## TG 41:0

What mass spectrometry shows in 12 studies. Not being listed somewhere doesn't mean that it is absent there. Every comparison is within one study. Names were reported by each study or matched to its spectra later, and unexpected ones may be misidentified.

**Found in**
• liver (Mus musculus) | 3 studies
• blood plasma (Homo sapiens) | 2 studies
• head (Drosophila melanogaster) | 1 study
• subcutaneous adipose tissue (Homo sapiens) | 1 study
• visceral adipose tissue (Homo sapiens) | 1 study
• thyroid (Homo sapiens) | 1 study
• aortic valve (Homo sapiens) | 1 study
• heart (Mus musculus) | 1 study
• inguinal adipose tissue (Mus musculus) | 1 study
• perigonadal adipose tissue (Mus musculus) | 1 study

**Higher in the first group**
• calcific vs mildly diseased section — bicuspid aortic valve tissue from male patients with fibro-calcific aortic valve disease — 2.9-fold (n=4)
• lauric acid-rich diet vs normal chow, both with vehicle — plasma of female mice with experimental autoimmune encephalomyelitis — 20-fold (n=9)

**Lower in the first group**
• glial Ak1 knockdown vs control — heads of adult Drosophila melanogaster — 2.4-fold (n=3)
• glial Ak1 knockdown vs no knockdown, both with neuronal alpha-synuclein — heads of adult Drosophila melanogaster — 1.6-fold (n=3)